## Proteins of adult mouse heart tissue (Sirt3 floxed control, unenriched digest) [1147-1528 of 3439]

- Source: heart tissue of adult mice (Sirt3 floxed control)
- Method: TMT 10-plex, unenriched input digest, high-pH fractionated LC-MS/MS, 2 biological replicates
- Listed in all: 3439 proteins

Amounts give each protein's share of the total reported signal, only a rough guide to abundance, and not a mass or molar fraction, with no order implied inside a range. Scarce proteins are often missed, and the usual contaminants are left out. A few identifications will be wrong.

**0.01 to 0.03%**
Aamdc; Acp1; Adprh; Agrn; Akap1; Alad; Aldh1b1; Ank1; Ap1b1; Apobec2; Arf3; Arpc3; As3mt; Atp6v1e1; Banf1; Bckdk; Bcs1l; Blvrb; Bpnt1; Btf3l4; C4b; Cab39; Camk2d; Capns1; Caprin1; Ccdc127; Ccdc51; Celf1/Celf2.
Cenpv; Cfi; Chmp4b; Chordc1; Clpp; Copb1; Copb2; Copg1/Copg2; Cops3; Coro6; Cpt1a; Crip1; Cse1l; Ctbp1; Cul4a; Cul5; Ddx17; Dhdh; Dhrs11; Dhrs7c; Dhx9; Dmac2l; Dnajc19; Dnm2; Dpep1; Dpp3; Dsc2; Dut.
Eea1; Eif2s2; Eif3g; Eif3h; Eif3l; Eif4a2; Eif4g2; Endog; Ephx1; Erp29; Fah; Fars2; Farsa; Farsb; Fbp2; Fbxo40; Fubp1; Fundc2; Gm10036; Gpc1; Gpt/Gpt2; Gpx1; Gss; Gstm5/Gstm1/Gstm2/…; Hagh; Hccs; Hnrnpa1; Hnrnpf.
Hnrnph2; Hnrnpul2; Hp; Hp1bp3; Hrg; Hyou1; Iba57; Ide; Igf2r; Ighg1; Ighg2c; Impa1; Inhca/Tf; Iqgap1; Isca2; Itga6; Khdrbs1; Lactb2; Lars1; Lrpap1; Lypla1; Manf; Map2k1/Map2k2; Map2k4; Map7d1; Mapk3/Mapk1; Mat2a; Mcts1.
Mcur1; Mff; Mipep; Mrpl2; Mrpl22; Mrpl46; Mrpl9; Mrps15; Mrps28; Mrps35; Msi2; Mtap; Mtfr1l; Mtnd5; Mylk; Nadk2; Nap1l4; Nars1; Naxd; Nedd4; Nedd8; Nfu1; Nmnat3; Nmt1; Nomo1; Nploc4; Ociad1; Oxsr1.
Pam16; Papln; Parva/Parvb; Pcbd2; Pcbp1; Pdk1; Perm1; Pfn2; Phkb; Phyh; Picalm; Pnp; Ppm1b; Ppp1r12a; Ppp2ca; Ppp2r2a; Ppp3ca; Prodh; Prxl2b; Psma1; Psmb7; Psmd13; Rab18; Rab3a; Rdh13; Rhot2; Rnf114; Rnf214/Tpm3/Tpm2.
Romo1; Rpl18; Rpl22; Rpl34; Rpl36; Rpl36a; Rpl37; Rplp1; Rps14; Rps21; Rras; Rras2; Rtn4; S100a11; Sar1b; Sars; Sec23a/Sec23b; Septin2; Serpinf2; Sgca; Sgcg; Slc30a9; Slc9a3r2; Snx2; Snx5; Snx6; Sord; Spag9.
Sri; Srsf3; Srsf6; Strap; Sun2; Tardbp; Tars2; Tbca; Tbrg4; Timm10; Timm8b; Tmed10; Tmed9; Tmem109; Tmem38a; Tmem65; Tmlhe; Tmx1; Tnxb; Tomm40; Tpd52l2; Trim54; Trim55/Trim54; Trip10; Tubb5; U2af2; Uba3; Ube2k.
Ube3a; Upf1; Uqcc1; Usp9x; Utrn; Vbp1; Vps26a; Vps29; Yme1l1; Ywhaq.

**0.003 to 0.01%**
Abcb10; Abcf1; Abhd14b; Acy1; Adrm1b; Ahnak2; Ahsa1; Akap12; Akr1e2; Aldh3a2; Ankrd1; Apoe; Arf4/Arf3/Arf5; Armc1; Arpc1a.
Arpc4; Atp1b3; Atp6v1a; Atp6v1b2; Atpaf2; Blmh; Btf3; C5; Ca4; Cacna1c; Cav3; Chchd2; Chchd6; Ciapin1; Clasp1.
Clic1; Cobll1; Coro1b; Cox19; Cox6a2; Cpne3; Cpq; Crk; Cul1; Cul2; Czib; Dctn3; Dcun1d2; Ddost; Ddx19a.
Ddx6/Spta1; Dlg1; Dmtn/Ablim3; Dusp3; Echdc2; Ecsit; Eef2k/Atp5mg/Atp11a; Ehhadh; Eif3e; Eif3i; Erp44; Esyt1; Etfrf1; Fscn1; Fsd2.
Fth1; Gcn1; Ggct; Glrx; Gmps; Gnb2; Gpcpd1; Guf1; Hint3; Hmbs; Hmox2; Hrc; Htra2; Ilf3; Inpp5a.
Itga1; Ivns1abp; Kpna3; Kyat1; Lamp1; Ldhd; Lman1; Mapre1; Mavs; Mdp1; Memo1; Mfap4; Mif; Mlec; Mmab.
Mrpl19; Mrpl37; Mrpl39; Mrpl41; Mrpl44; Mrpl45; Mrps26; Mtarc2; Mtco1; Myl1; Naa15; Napa; Ndufaf1; Nubpl; Nudcd3/Myh1/Myh3/….
Nudt2; Otub1; Pdap1; Pecam1; Pfdn6; Plin5; Ppm1a; Ppt1; Prkag1; Prkcsh; Psmb2/Ubr4; Psmd4; Ptbp1; Ptma; Purb.
Rab5a/Rab5b; Rbbp7; Rpl9; S100a6; Sbds; Scarb2; Sec22b; Septin9; Serhl; Serpinb9; Serping1; Sf3b2; Sgta; Smim20; Sncg.
Ssbp1; Stat3; Stub1; Tha1; Tmod3; Tnni3k; Tomm22; Twf2/Twf1; Txn2; Ubxn4; Usp15; Vtn; Wfs1.